== Idiopathic pulmonary fibrosis versus non-ILD human lung: detergent-soluble protein fraction ==

Idiopathic pulmonary fibrosis (IPF) is a progressive scarring lung disease in which alveoli are replaced by fibrotic matrix and cysts lined with airway-type epithelium. Lung tissue from IPF patients and from people without interstitial lung disease was lysed in deoxycholate buffer. The soluble supernatant was compared by label-free mass spectrometry with iBAQ quantification.

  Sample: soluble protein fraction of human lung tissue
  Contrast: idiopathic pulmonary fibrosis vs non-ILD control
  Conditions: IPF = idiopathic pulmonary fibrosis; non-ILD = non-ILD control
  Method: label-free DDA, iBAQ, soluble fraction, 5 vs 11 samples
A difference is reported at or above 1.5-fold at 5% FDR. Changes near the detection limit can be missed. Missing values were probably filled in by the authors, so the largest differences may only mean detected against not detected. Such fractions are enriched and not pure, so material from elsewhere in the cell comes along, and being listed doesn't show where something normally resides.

Of 2278 proteins tested, 18 were higher and 34 lower in “IPF” than in “non-ILD”.

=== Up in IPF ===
gene,protein_name,factor,consistent_replicates,q
BPIFB1,BPI fold-containing family B member 1,69×,5/5,0.003
MUC5B,Mucin-5B,63×,5/5,8e-05
WFDC2,WAP four-disulfide core domain protein 2,45×,5/5,8e-05
SCGB3A1,Secretoglobin family 3A member 1,40×,5/5,0.03
MZB1,Marginal zone B- and B1-cell-specific protein,32×,5/5,0.0003
PIGR,Polymeric immunoglobulin receptor,14×,5/5,0.006
IFT25,Intraflagellar transport protein 25 homolog,8.6×,5/5,0.03
PLTP,Phospholipid transfer protein,6.2×,5/5,0.02
ITGA7,Integrin alpha-7,6.2×,5/5,0.03
IGHA1,Immunoglobulin heavy constant alpha 1,5.7×,5/5,0.03
IGLV3-21,Immunoglobulin lambda variable 3-21,5.6×,5/5,0.03
DES,Desmin,5.2×,4/5,0.03
THY1,Thy-1 membrane glycoprotein,4.4×,5/5,0.03
SIAE,Sialate O-acetylesterase,4.3×,5/5,0.03
SORD,Sorbitol dehydrogenase,4.3×,5/5,0.02
FBLN5,Fibulin-5,2.7×,5/5,0.03
SERPINF1,Pigment epithelium-derived factor,2.6×,5/5,0.02
ACTN1,Alpha-actinin-1,1.8×,5/5,0.03

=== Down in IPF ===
gene_name,name,factor,consistent_replicates,q
AGER,Advanced glycosylation end product-specific receptor,99×,5/5,0.001
CA4,Carbonic anhydrase 4,27×,5/5,0.002
AQP4,Aquaporin-4,19×,5/5,0.01
COL6A6,Collagen alpha-6(VI) chain,16×,5/5,0.002
CLIC5,Chloride intracellular channel protein 5,12×,5/5,0.01
ARL6IP1,ADP-ribosylation factor-like protein 6-interacting protein 1,11×,5/5,0.03
ABCA3,Phospholipid-transporting ATPase ABCA3,10×,5/5,0.0006
SFTPC,Surfactant protein C,9.5×,5/5,0.02
MME,Neprilysin,8.1×,5/5,0.03
IFIT3,Interferon-induced protein with tetratricopeptide repeats 3,8×,5/5,0.003
LAMP3,Lysosome-associated membrane glycoprotein 3,7.9×,5/5,0.04
CD36,Platelet glycoprotein 4,6.5×,4/5,0.03
BCAM,Basal cell adhesion molecule,4.9×,5/5,3e-05
CD55,Complement decay-accelerating factor,4.6×,5/5,0.004
OLFML3,Olfactomedin-like protein 3,4.6×,5/5,0.003
LLGL2,LLGL scribble cell polarity complex component 2,4.2×,5/5,0.03
GRN,Progranulin,4.2×,5/5,0.04
SUSD2,Sushi domain-containing protein 2,4×,5/5,0.03
HPCAL1,Hippocalcin-like protein 1,3.5×,5/5,0.02
RDX,Radixin,3.5×,5/5,0.006
HSD17B4,Peroxisomal multifunctional enzyme type 2,3.1×,5/5,0.001
SULT1A1,Sulfotransferase 1A1,3×,5/5,0.03
CRKL,Crk-like protein,2.9×,5/5,0.03
CLIC2,Chloride intracellular channel protein 2,2.9×,5/5,0.03
SCP2,Sterol carrier protein 2,2.8×,5/5,0.02
OLFML1,Olfactomedin-like protein 1,2.7×,5/5,0.02
ANXA3,Annexin A3,2.4×,5/5,0.01
SELENBP1,Methanethiol oxidase,2.3×,5/5,0.02
MYH14,Myosin-14,2.1×,5/5,0.02
CAV1,Caveolin-1,2.1×,5/5,0.03
S100A4,Protein S100-A4,2.1×,5/5,0.003
CD47,Leukocyte surface antigen CD47,1.9×,5/5,0.03
ANXA2,Annexin A2,1.8×,5/5,0.03
SPTBN1,"Spectrin beta chain, non-erythrocytic 1",1.7×,5/5,0.03

Secretory airway proteins rise strongly in IPF, including BPIFB1, mucin-5B, WFDC2 and secretoglobin 3A1, along with the plasma-cell protein MZB1 and IgA-related proteins. Markers of alveolar type I cells (AGER) and type II cells (surfactant protein C, ABCA3, LAMP3) fall, as does the capillary enzyme carbonic anhydrase 4. These shifts largely reflect loss of alveolar tissue and expansion of bronchiolized epithelium and immune infiltrates in fibrotic lung.